== PI 40:6 ==

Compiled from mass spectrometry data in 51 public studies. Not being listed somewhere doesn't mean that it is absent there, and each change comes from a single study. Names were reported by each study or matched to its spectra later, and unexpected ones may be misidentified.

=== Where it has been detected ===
  blood plasma (Homo sapiens) [6 studies]
  kidney (Mus musculus) [4 studies]
  liver (Mus musculus) [4 studies]
  skeletal muscle (Mus musculus) [4 studies]
  blood serum (Homo sapiens) [3 studies]
  brain (Mus musculus) [3 studies]
  blood plasma (Mus musculus) [3 studies]
  sciatic nerve (Mus musculus) [3 studies]
  cerebral cortex (Mus musculus) [3 studies]
  small intestine (Mus musculus) [2 studies]
  testis (Mus musculus) [2 studies]
  blood serum (Mus musculus) [2 studies]
  basal ganglia (Mus musculus) [2 studies]
  cerebellum (Mus musculus) [2 studies]
  hypothalamus (Mus musculus) [2 studies]
  medulla (Mus musculus) [2 studies]
  midbrain (Mus musculus) [2 studies]
  olfactory bulb (Mus musculus) [2 studies]
  pons (Mus musculus) [2 studies]
  thalamus (Mus musculus) [2 studies]
  heart (Mus musculus) [2 studies]
  cultured cells (Trypanosoma brucei brucei) [2 studies]
  HEK293 cells (Homo sapiens) [1 study]
  MDA-MB-468 cells (Homo sapiens) [1 study]
  Huh7 cells (Homo sapiens) [1 study]
  Huh-7 Lok cells (Homo sapiens) [1 study]
  GSC 8-11 cells (Homo sapiens) [1 study]
  skeletal muscle (Homo sapiens) [1 study]
  muscle (Homo sapiens) [1 study]
  liver (Homo sapiens) [1 study]
  BT-549 cells (Homo sapiens) [1 study]
  22Rv1 cells (Homo sapiens) [1 study]
  hepatocytes (Homo sapiens) [1 study]
  umbilical cord blood plasma (Homo sapiens) [1 study]
  cord blood plasma (Homo sapiens) [1 study]
  brain organoids (Homo sapiens) [1 study]
  A549-ACE2 cells (Homo sapiens) [1 study]
  adrenal gland (Mus musculus) [1 study]
  brown adipose tissue (Mus musculus) [1 study]
  ear skin (Mus musculus) [1 study]
  eye (Mus musculus) [1 study]
  white adipose tissue (Mus musculus) [1 study]
  retina (Mus musculus) [1 study]
  dorsal root ganglion (Mus musculus) [1 study]
  epididymal adipose tissue (Mus musculus) [1 study]
  RAW264.7 cells (Mus musculus) [1 study]
  colon (Mus musculus) [1 study]
  lung (Mus musculus) [1 study]
  pancreas (Mus musculus) [1 study]
  spleen (Mus musculus) [1 study]
  stomach (Mus musculus) [1 study]
  entorhinal cortex (Mus musculus) [1 study]
  primary visual cortex (Mus musculus) [1 study]
  cortical neurons (Mus musculus) [1 study]
  hippocampus (Mus musculus) [1 study]
  activated B cells (Mus musculus) [1 study]
  CH12 cells (Mus musculus) [1 study]
  lung airways (Mus musculus) [1 study]
  spinal cord (Mus musculus) [1 study]
  Neuro2A cells (Mus musculus) [1 study]
  embryonic cerebral cortex (Mus musculus) [1 study]
  embryonic brain hemisphere (Mus musculus) [1 study]
  distal colon (Rattus norvegicus) [1 study]
  colon (Rattus norvegicus) [1 study]
  intestinal neoplasm (Rattus norvegicus) [1 study]
  blood plasma (Rattus norvegicus) [1 study]
  optic chiasm (Xenopus laevis) [1 study]

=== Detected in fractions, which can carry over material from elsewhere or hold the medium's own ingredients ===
  corpus luteum, lipid droplets (Bos taurus) [1 study]
  RAW264.7 cells, dense microsomes (Mus musculus) [1 study]
  RAW264.7 cells, mitochondria (Mus musculus) [1 study]
  RAW264.7 cells, nucleus (Mus musculus) [1 study]
  RAW264.7 cells, plasma membrane (Mus musculus) [1 study]
  skeletal muscle, mitochondria (Mus musculus) [1 study]
  gastrocnemius muscle, mitochondria (Rattus norvegicus) [1 study]

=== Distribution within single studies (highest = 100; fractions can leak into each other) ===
  Mus musculus: kidney 100, skeletal muscle 39, liver 33, heart 31, down to white adipose tissue 2
  Mus musculus: olfactory bulb 100, medulla 43, pons 38, midbrain 35, down to basal ganglia 11

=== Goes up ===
  colon of rats; fish oil vs control: 7.6-fold (n=3)
  distal colon of rats; fish oil vs no fish oil, without tumor: 4.7-fold (n=3)
  thioglycollate-elicited peritoneal macrophages of male mice; high cholesterol/high fat diet vs normal diet, both wild type: 1.5-fold (n=9)
  femoral muscle of male C57BL/6J mice; aged (112 weeks) vs young (8 weeks): 1.5-fold (n=5)

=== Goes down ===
  plasma of 36-week-old non-obese diabetic (NOD) mice; diabetic (type 1 diabetes) vs non-diabetic: 2.2-fold (n=30)
  blood plasma of rats fed a high-fat diet vs blood plasma of rats fed a low-fat control diet; high-fat diet vs low-fat control diet, before meal: 2.1-fold (n=10)
  blood plasma of rats fed a high-fat diet vs blood plasma of rats fed a low-fat control diet; high-fat diet vs low-fat control diet, after meal: 2.4-fold (n=10)
  serum of Plp1-iCKO-Myrf mice; Sob-AM2 chow vs control chow in Cre-positive mice, 18 weeks after tamoxifen: 4.5-fold (n=8)
  hearts of mice; R92W-TnT mutant vs control: 1.5-fold (n=8)

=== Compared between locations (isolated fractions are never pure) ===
  brain regions of 92-week-old wild-type C57BL/6N mice; hippocampus vs cerebral cortex: 1.6-fold lower (n=16)
  brain regions of 92-week-old wild-type C57BL/6N mice; olfactory bulb vs cerebral cortex: 4.5-fold higher (n=15)
  Mus musculus; white adipose tissue vs liver: 15-fold lower (n=3)